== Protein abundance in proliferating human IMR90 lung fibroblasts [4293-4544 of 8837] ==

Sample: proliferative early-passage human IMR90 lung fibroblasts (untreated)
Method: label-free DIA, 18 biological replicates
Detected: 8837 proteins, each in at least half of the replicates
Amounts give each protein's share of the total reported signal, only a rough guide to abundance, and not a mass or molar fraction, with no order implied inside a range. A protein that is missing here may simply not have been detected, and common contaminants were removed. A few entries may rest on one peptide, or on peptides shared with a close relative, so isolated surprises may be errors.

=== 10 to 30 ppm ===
{"Gene name": "ABCB7", "Description": "Iron-sulfur clusters transporter ABCB7, mitochondrial"}
{"Gene name": "ABHD16A", "Description": "Phosphatidylserine lipase ABHD16A"}
{"Gene name": "ABI2", "Description": "Abl interactor 2"}
{"Gene name": "ABRAXAS2", "Description": "BRISC complex subunit Abraxas 2"}
{"Gene name": "ACYP1", "Description": "Acylphosphatase-1"}
{"Gene name": "AFDN", "Description": "Afadin"}
{"Gene name": "AGRN", "Description": "Agrin"}
{"Gene name": "AHCYL2", "Description": "Adenosylhomocysteinase 3"}
{"Gene name": "AIFM2", "Description": "Ferroptosis suppressor protein 1"}
{"Gene name": "AKAP8", "Description": "A-kinase anchor protein 8"}
{"Gene name": "ALDH6A1", "Description": "Methylmalonate-semialdehyde/malonate-semialdehyde dehydrogenase [acylating], mitochondrial"}
{"Gene name": "ALKBH4", "Description": "Alpha-ketoglutarate-dependent dioxygenase alkB homolog 4"}
{"Gene name": "AMBRA1", "Description": "Activating molecule in BECN1-regulated autophagy protein 1"}
{"Gene name": "AP4E1", "Description": "AP-4 complex subunit epsilon-1"}
{"Gene name": "AP4S1", "Description": "AP-4 complex subunit sigma-1"}
{"Gene name": "APOO", "Description": "MICOS complex subunit MIC26"}
{"Gene name": "ARAF", "Description": "Serine/threonine-protein kinase A-Raf"}
{"Gene name": "ARG1", "Description": "Arginase-1"}
{"Gene name": "ARHGDIB", "Description": "Rho GDP-dissociation inhibitor 2"}
{"Gene name": "ARHGEF40", "Description": "Rho guanine nucleotide exchange factor 40"}
{"Gene name": "ARL6IP6", "Description": "ADP-ribosylation factor-like protein 6-interacting protein 6"}
{"Gene name": "ATG4B", "Description": "Cysteine protease ATG4B"}
{"Gene name": "AURKB", "Description": "Aurora kinase B"}
{"Gene name": "B3GLCT", "Description": "Beta-1,3-glucosyltransferase"}
{"Gene name": "BAZ2A", "Description": "Bromodomain adjacent to zinc finger domain protein 2A"}
{"Gene name": "BIN3", "Description": "Bridging integrator 3"}
{"Gene name": "BMPR2", "Description": "Bone morphogenetic protein receptor type-2"}
{"Gene name": "C19orf53", "Description": "Leydig cell tumor 10 kDa protein homolog"}
{"Gene name": "C2orf49", "Description": "Ashwin"}
{"Gene name": "C9orf64", "Description": ""}
{"Gene name": "C9orf78", "Description": "Splicing factor C9orf78"}
{"Gene name": "CCBE1", "Description": "Collagen and calcium-binding EGF domain-containing protein 1"}
{"Gene name": "CCDC71L", "Description": "Coiled-coil domain-containing protein 71L"}
{"Gene name": "CCDC85C", "Description": "Coiled-coil domain-containing protein 85C"}
{"Gene name": "CCDC9", "Description": "Coiled-coil domain-containing protein 9"}
{"Gene name": "CCNC", "Description": "Cyclin-C"}
{"Gene name": "CDC42EP4", "Description": "Cdc42 effector protein 4"}
{"Gene name": "CDC45", "Description": "Cell division control protein 45 homolog"}
{"Gene name": "CDH11", "Description": "Cadherin-11"}
{"Gene name": "CHD8", "Description": "Chromodomain-helicase-DNA-binding protein 8"}
{"Gene name": "CHM", "Description": "Rab proteins geranylgeranyltransferase component A 1"}
{"Gene name": "CHRM2", "Description": "Muscarinic acetylcholine receptor M2"}
{"Gene name": "CHTF18", "Description": "Chromosome transmission fidelity protein 18 homolog"}
{"Gene name": "CKS2", "Description": "Cyclin-dependent kinases regulatory subunit 2"}
{"Gene name": "CLEC11A", "Description": "C-type lectin domain family 11 member A"}
{"Gene name": "CLP1", "Description": "Polyribonucleotide 5'-hydroxyl-kinase Clp1"}
{"Gene name": "CNIH4", "Description": "Protein cornichon homolog 4"}
{"Gene name": "CNOT11", "Description": "CCR4-NOT transcription complex subunit 11"}
{"Gene name": "CNOT2", "Description": "CCR4-NOT transcription complex subunit 2"}
{"Gene name": "COA3", "Description": "Cytochrome c oxidase assembly factor 3 homolog, mitochondrial"}
{"Gene name": "COMMD3", "Description": "COMM domain-containing protein 3"}
{"Gene name": "CPA4", "Description": "Carboxypeptidase A4"}
{"Gene name": "CREB1", "Description": "Cyclic AMP-responsive element-binding protein 1"}
{"Gene name": "CRYBG3", "Description": "Very large A-kinase anchor protein"}
{"Gene name": "CTBS", "Description": "Di-N-acetylchitobiase"}
{"Gene name": "CTDSPL2", "Description": "CTD small phosphatase-like protein 2"}
{"Gene name": "CTNNAL1", "Description": "Alpha-catulin"}
{"Gene name": "CYP51A1", "Description": "Lanosterol 14-alpha demethylase"}
{"Gene name": "DBT", "Description": "Lipoamide acyltransferase component of branched-chain alpha-keto acid dehydrogenase complex, mitochondrial"}
{"Gene name": "DCAF8", "Description": "DDB1- and CUL4-associated factor 8"}
{"Gene name": "DECR2", "Description": "Peroxisomal 2,4-dienoyl-CoA reductase [(3E)-enoyl-CoA-producing]"}
{"Gene name": "DENND3", "Description": "DENN domain-containing protein 3"}
{"Gene name": "DHRS7B", "Description": "Dehydrogenase/reductase SDR family member 7B"}
{"Gene name": "DIP2C", "Description": "Disco-interacting protein 2 homolog C"}
{"Gene name": "DMAC2", "Description": "Distal membrane-arm assembly complex protein 2"}
{"Gene name": "DNAJB2", "Description": "DnaJ homolog subfamily B member 2"}
{"Gene name": "DOP1B", "Description": "Protein DOP1B"}
{"Gene name": "DPF2", "Description": "Zinc finger protein ubi-d4"}
{"Gene name": "EHBP1", "Description": "EH domain-binding protein 1"}
{"Gene name": "EMC8", "Description": "ER membrane protein complex subunit 8"}
{"Gene name": "EML3", "Description": "Echinoderm microtubule-associated protein-like 3"}
{"Gene name": "ERCC6L", "Description": "DNA excision repair protein ERCC-6-like"}
{"Gene name": "ERG28", "Description": "Ergosterol biosynthetic protein 28 homolog"}
{"Gene name": "ERI1", "Description": "3'-5' exoribonuclease 1"}
{"Gene name": "EXT1", "Description": "Exostosin-1"}
{"Gene name": "EXT2", "Description": "Exostosin-2"}
{"Gene name": "FAM136A", "Description": "Protein FAM136A"}
{"Gene name": "FAM32A", "Description": "Protein FAM32A"}
{"Gene name": "FKRP", "Description": "Ribitol 5-phosphate transferase FKRP"}
{"Gene name": "FLAD1", "Description": "FAD synthase"}
{"Gene name": "FPGS", "Description": "Folylpolyglutamate synthase, mitochondrial"}
{"Gene name": "FST", "Description": "Follistatin"}
{"Gene name": "GALNT10", "Description": "Polypeptide N-acetylgalactosaminyltransferase 10"}
{"Gene name": "GCDH", "Description": "Glutaryl-CoA dehydrogenase, mitochondrial"}
{"Gene name": "GDAP2", "Description": "Ganglioside-induced differentiation-associated protein 2"}
{"Gene name": "GEMIN7", "Description": "Gem-associated protein 7"}
{"Gene name": "GEMIN8", "Description": "Gem-associated protein 8"}
{"Gene name": "GINS2", "Description": "DNA replication complex GINS protein PSF2"}
{"Gene name": "GNAI1", "Description": "Guanine nucleotide-binding protein G(i) subunit alpha-1"}
{"Gene name": "GNL3L", "Description": "Guanine nucleotide-binding protein-like 3-like protein"}
{"Gene name": "GPHN", "Description": "Gephyrin"}
{"Gene name": "GPN1", "Description": "GPN-loop GTPase 1"}
{"Gene name": "GTF3C3", "Description": "General transcription factor 3C polypeptide 3"}
{"Gene name": "HAS2", "Description": "Hyaluronan synthase 2"}
{"Gene name": "HAUS6", "Description": "HAUS augmin-like complex subunit 6"}
{"Gene name": "HCFC2", "Description": "Host cell factor 2"}
{"Gene name": "HGSNAT", "Description": "Heparan-alpha-glucosaminide N-acetyltransferase"}
{"Gene name": "HOXB5", "Description": "Homeobox protein Hox-B5"}
{"Gene name": "IFT27", "Description": "Intraflagellar transport protein 27 homolog"}
{"Gene name": "IGFBP7", "Description": "Insulin-like growth factor-binding protein 7"}
{"Gene name": "INTS13", "Description": "Integrator complex subunit 13"}
{"Gene name": "ISY1", "Description": "Pre-mRNA-splicing factor ISY1 homolog"}
{"Gene name": "ITPR3", "Description": "Inositol 1,4,5-trisphosphate-gated calcium channel ITPR3"}
{"Gene name": "JUND", "Description": "Transcription factor JunD"}
{"Gene name": "KIF13A", "Description": "Kinesin-like protein KIF13A"}
{"Gene name": "KIF13B", "Description": "Kinesin-like protein KIF13B"}
{"Gene name": "KIF1B", "Description": "Kinesin-like protein KIF1B"}
{"Gene name": "KIF20A", "Description": "Kinesin-like protein KIF20A"}
{"Gene name": "KLK11", "Description": "Kallikrein-11"}
{"Gene name": "LANCL2", "Description": "LanC-like protein 2"}
{"Gene name": "LHFPL6", "Description": "LHFPL tetraspan subfamily member 6 protein"}
{"Gene name": "LMCD1", "Description": "LIM and cysteine-rich domains protein 1"}
{"Gene name": "LRCH4", "Description": "Leucine-rich repeat and calponin homology domain-containing protein 4"}
{"Gene name": "LRRC41", "Description": "Leucine-rich repeat-containing protein 41"}
{"Gene name": "LSAMP", "Description": "Limbic system-associated membrane protein"}
{"Gene name": "MAP4K3", "Description": "Mitogen-activated protein kinase kinase kinase kinase 3"}
{"Gene name": "MAP7D3", "Description": "MAP7 domain-containing protein 3"}
{"Gene name": "MAPK9", "Description": "Mitogen-activated protein kinase 9"}
{"Gene name": "MAPRE2", "Description": "Microtubule-associated protein RP/EB family member 2"}
{"Gene name": "MCUR1", "Description": "Mitochondrial calcium uniporter regulator 1"}
{"Gene name": "MED4", "Description": "Mediator of RNA polymerase II transcription subunit 4"}
{"Gene name": "MICALL1", "Description": "MICAL-like protein 1"}
{"Gene name": "MIPOL1", "Description": "Mirror-image polydactyly gene 1 protein"}
{"Gene name": "MKLN1", "Description": "Muskelin"}
{"Gene name": "MPDZ", "Description": "Multiple PDZ domain protein"}
{"Gene name": "MREG", "Description": "Melanoregulin"}
{"Gene name": "MRM3", "Description": "rRNA methyltransferase 3, mitochondrial"}
{"Gene name": "MRPL50", "Description": "Large ribosomal subunit protein mL50"}
{"Gene name": "MTMR1", "Description": "Phosphatidylinositol-3-phosphate phosphatase MTMR1"}
{"Gene name": "MTX3", "Description": "Metaxin-3"}
{"Gene name": "NAA30", "Description": "N-alpha-acetyltransferase 30"}
{"Gene name": "NABP1", "Description": "SOSS complex subunit B2"}
{"Gene name": "NAGPA", "Description": "N-acetylglucosamine-1-phosphodiester alpha-N-acetylglucosaminidase"}
{"Gene name": "NARS2", "Description": "Asparaginyl-tRNA synthetase"}
{"Gene name": "NBN", "Description": "Nibrin"}
{"Gene name": "NDUFAF2", "Description": "NADH dehydrogenase [ubiquinone] 1 alpha subcomplex assembly factor 2"}
{"Gene name": "NF1", "Description": "Neurofibromin"}
{"Gene name": "NFKBIB", "Description": "NF-kappa-B inhibitor beta"}
{"Gene name": "NGLY1", "Description": "Peptide-N(4)-(N-acetyl-beta-glucosaminyl)asparagine amidase"}
{"Gene name": "NKIRAS1", "Description": "NF-kappa-B inhibitor-interacting Ras-like protein 1"}
{"Gene name": "NME7", "Description": "Nucleoside diphosphate kinase homolog 7"}
{"Gene name": "NOTCH1", "Description": "Neurogenic locus notch homolog protein 1"}
{"Gene name": "NTAN1", "Description": "Protein N-terminal asparagine amidohydrolase"}
{"Gene name": "NUDT11", "Description": "Diphosphoinositol polyphosphate phosphohydrolase 3-beta"}
{"Gene name": "ODF2", "Description": "Outer dense fiber protein 2"}
{"Gene name": "ORC5", "Description": "Origin recognition complex subunit 5"}
{"Gene name": "OXSM", "Description": "3-oxoacyl-[acyl-carrier-protein] synthase, mitochondrial"}
{"Gene name": "PALS2", "Description": "Protein PALS2"}
{"Gene name": "PARD3", "Description": "Partitioning defective 3 homolog"}
{"Gene name": "PAXX", "Description": "Protein PAXX"}
{"Gene name": "PCLAF", "Description": "PCNA-associated factor"}
{"Gene name": "PDCD4", "Description": "Programmed cell death protein 4"}
{"Gene name": "PDE6D", "Description": "Retinal rod rhodopsin-sensitive cGMP 3',5'-cyclic phosphodiesterase subunit delta"}
{"Gene name": "PDPK1", "Description": "3-phosphoinositide-dependent protein kinase 1"}
{"Gene name": "PEG10", "Description": "Retrotransposon-derived protein PEG10"}
{"Gene name": "PHC2", "Description": "Polyhomeotic-like protein 2"}
{"Gene name": "PHLDB2", "Description": "Pleckstrin homology-like domain family B member 2"}
{"Gene name": "PIK3C2A", "Description": "Phosphatidylinositol 4-phosphate 3-kinase C2 domain-containing subunit alpha"}
{"Gene name": "PKD2", "Description": "Polycystin-2"}
{"Gene name": "PLCB4", "Description": "1-phosphatidylinositol 4,5-bisphosphate phosphodiesterase beta-4"}
{"Gene name": "PLEKHF1", "Description": "Pleckstrin homology domain-containing family F member 1"}
{"Gene name": "PLXNA3", "Description": "Plexin-A3"}
{"Gene name": "PNMA1", "Description": "Paraneoplastic antigen Ma1"}
{"Gene name": "POLE4", "Description": "DNA polymerase epsilon subunit 4"}
{"Gene name": "POMP", "Description": "Proteasome maturation protein"}
{"Gene name": "PPIP5K2", "Description": "Inositol hexakisphosphate and diphosphoinositol-pentakisphosphate kinase 2"}
{"Gene name": "PPP1R21", "Description": "Protein phosphatase 1 regulatory subunit 21"}
{"Gene name": "PRAG1", "Description": "Inactive tyrosine-protein kinase PRAG1"}
{"Gene name": "PRORP", "Description": "Mitochondrial ribonuclease P catalytic subunit"}
{"Gene name": "PTOV1", "Description": "Prostate tumor-overexpressed gene 1 protein"}
{"Gene name": "PTRHD1", "Description": "Putative peptidyl-tRNA hydrolase PTRHD1"}
{"Gene name": "PYM1", "Description": "Partner of Y14 and mago"}
{"Gene name": "QRSL1", "Description": "Glutamyl-tRNA(Gln) amidotransferase subunit A, mitochondrial"}
{"Gene name": "RAB28", "Description": "Ras-related protein Rab-28"}
{"Gene name": "RABIF", "Description": "Guanine nucleotide exchange factor MSS4"}
{"Gene name": "RALGPS2", "Description": "Ras-specific guanine nucleotide-releasing factor RalGPS2"}
{"Gene name": "RAPH1", "Description": "Ras-associated and pleckstrin homology domains-containing protein 1"}
{"Gene name": "RBM15B", "Description": "Putative RNA-binding protein 15B"}
{"Gene name": "RBM19", "Description": "Probable RNA-binding protein 19"}
{"Gene name": "RBMXL1", "Description": "RNA binding motif protein, X-linked-like-1"}
{"Gene name": "RIOX1", "Description": "Ribosomal oxygenase 1"}
{"Gene name": "RMND1", "Description": "Required for meiotic nuclear division protein 1 homolog"}
{"Gene name": "RNF167", "Description": "E3 ubiquitin-protein ligase RNF167"}
{"Gene name": "RNF2", "Description": "E3 ubiquitin-protein ligase RING2"}
{"Gene name": "RNF31", "Description": "E3 ubiquitin-protein ligase RNF31"}
{"Gene name": "RPP38", "Description": "Ribonuclease P protein subunit p38"}
{"Gene name": "RPRD2", "Description": "Regulation of nuclear pre-mRNA domain-containing protein 2"}
{"Gene name": "RRM2B", "Description": "Ribonucleoside-diphosphate reductase subunit M2 B"}
{"Gene name": "SAAL1", "Description": "Protein SAAL1"}
{"Gene name": "SCRN2", "Description": "Secernin-2"}
{"Gene name": "SELENOI", "Description": "Ethanolaminephosphotransferase 1"}
{"Gene name": "SELENOT", "Description": "Thioredoxin reductase-like selenoprotein T"}
{"Gene name": "SERPINB9", "Description": "Serpin B9"}
{"Gene name": "SETD2", "Description": "Histone-lysine N-methyltransferase SETD2"}
{"Gene name": "SGMS1", "Description": "Phosphatidylcholine:ceramide cholinephosphotransferase 1"}
{"Gene name": "SIPA1L3", "Description": "Signal-induced proliferation-associated 1-like protein 3"}
{"Gene name": "SLC35A4", "Description": ""}
{"Gene name": "SLC49A4", "Description": "Solute carrier family 49 member 4"}
{"Gene name": "SLC9A1", "Description": "Sodium/hydrogen exchanger 1"}
{"Gene name": "SMARCA2", "Description": "SWI/SNF-related matrix-associated actin-dependent regulator of chromatin subfamily A member 2"}
{"Gene name": "SMG5", "Description": "Nonsense-mediated mRNA decay factor SMG5"}
{"Gene name": "SNUPN", "Description": "Snurportin-1"}
{"Gene name": "SPECC1", "Description": "Cytospin-B"}
{"Gene name": "SPG21", "Description": "Maspardin"}
{"Gene name": "SUZ12", "Description": "Polycomb protein SUZ12"}
{"Gene name": "SYDE1", "Description": "Rho GTPase-activating protein SYDE1"}
{"Gene name": "TAB1", "Description": "TGF-beta-activated kinase 1 and MAP3K7-binding protein 1"}
{"Gene name": "TANK", "Description": "TRAF family member-associated NF-kappa-B activator"}
{"Gene name": "TAOK2", "Description": "Serine/threonine-protein kinase TAO2"}
{"Gene name": "TATDN1", "Description": "Deoxyribonuclease TATDN1"}
{"Gene name": "TBPL1", "Description": "TATA box-binding protein-like 1"}
{"Gene name": "TEAD3", "Description": "Transcriptional enhancer factor TEF-5"}
{"Gene name": "TEX264", "Description": "Testis-expressed protein 264"}
{"Gene name": "TGFB1", "Description": "Transforming growth factor beta-1 proprotein"}
{"Gene name": "TIMM21", "Description": "Mitochondrial import inner membrane translocase subunit Tim21"}
{"Gene name": "TK2", "Description": "Thymidine kinase 2, mitochondrial"}
{"Gene name": "TMCO3", "Description": "Transmembrane and coiled-coil domain-containing protein 3"}
{"Gene name": "TMEM104", "Description": "Transmembrane protein 104"}
{"Gene name": "TMEM181", "Description": "Transmembrane protein 181"}
{"Gene name": "TMEM185B", "Description": "Transmembrane protein 185B"}
{"Gene name": "TMEM9", "Description": "Proton-transporting V-type ATPase complex assembly regulator TMEM9"}
{"Gene name": "TMSB4X", "Description": "Thymosin beta-4"}
{"Gene name": "TNS2", "Description": "Tensin-2"}
{"Gene name": "TRADD", "Description": "Tumor necrosis factor receptor type 1-associated DEATH domain protein"}
{"Gene name": "TRAPPC13", "Description": "Trafficking protein particle complex subunit 13"}
{"Gene name": "TRIM11", "Description": "E3 ubiquitin-protein ligase TRIM11"}
{"Gene name": "TRIM33", "Description": "E3 ubiquitin-protein ligase TRIM33"}
{"Gene name": "TRMT1L", "Description": "tRNA (guanine(27)-N(2))-dimethyltransferase"}
{"Gene name": "TRMT5", "Description": "tRNA (guanine(37)-N(1))-methyltransferase"}
{"Gene name": "TRPC4AP", "Description": "Short transient receptor potential channel 4-associated protein"}
{"Gene name": "UBE2J1", "Description": "Ubiquitin-conjugating enzyme E2 J1"}
{"Gene name": "UBE2L6", "Description": "Ubiquitin/ISG15-conjugating enzyme E2 L6"}
{"Gene name": "UBR3", "Description": "E3 ubiquitin-protein ligase UBR3"}
{"Gene name": "URGCP", "Description": "Up-regulator of cell proliferation"}
{"Gene name": "UTP3", "Description": "Something about silencing protein 10"}
{"Gene name": "VAV2", "Description": "Guanine nucleotide exchange factor VAV2"}
{"Gene name": "VMP1", "Description": "Vacuole membrane protein 1"}
{"Gene name": "VPS13A", "Description": "Intermembrane lipid transfer protein VPS13A"}
{"Gene name": "VPS37A", "Description": "Vacuolar protein sorting-associated protein 37A"}
{"Gene name": "VPS37B", "Description": "Vacuolar protein sorting-associated protein 37B"}
{"Gene name": "VPS50", "Description": "Syndetin"}
{"Gene name": "WDR13", "Description": "WD repeat-containing protein 13"}
{"Gene name": "WDR47", "Description": "WD repeat-containing protein 47"}
{"Gene name": "WDR76", "Description": "WD repeat-containing protein 76"}
{"Gene name": "YTHDC2", "Description": "3'-5' RNA helicase YTHDC2"}
{"Gene name": "YTHDF1", "Description": "YTH domain-containing family protein 1"}
{"Gene name": "ZEB1", "Description": "Zinc finger E-box-binding homeobox 1"}
{"Gene name": "ZFAND2B", "Description": "AN1-type zinc finger protein 2B"}
{"Gene name": "ZFP36L2", "Description": "mRNA decay activator protein ZFP36L2"}
{"Gene name": "ZFYVE1", "Description": "Zinc finger FYVE domain-containing protein 1"}
{"Gene name": "ZMYM4", "Description": "Zinc finger MYM-type protein 4"}
{"Gene name": "ZNF330", "Description": "Zinc finger protein 330"}